**PA14_30620 – Putative transcriptional regulator, AraC family in Pseudomonas aeruginosa**

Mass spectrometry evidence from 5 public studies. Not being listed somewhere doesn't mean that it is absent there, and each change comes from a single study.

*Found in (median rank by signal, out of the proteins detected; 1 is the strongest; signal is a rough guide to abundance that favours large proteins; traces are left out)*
  cultured cells  no. 1400 of 2700 (4 studies, 770 to 2400)

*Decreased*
  nutrient-replete growth vs 48 h nitrogen starvation — Pseudomonas aeruginosa UCBPP-PA14 cells in MOPS minimal medium — 2.1-fold (n=4)
  3 h vs 1 h of growth — Pseudomonas aeruginosa PA14 liquid cultures — 1.8-fold (n=4)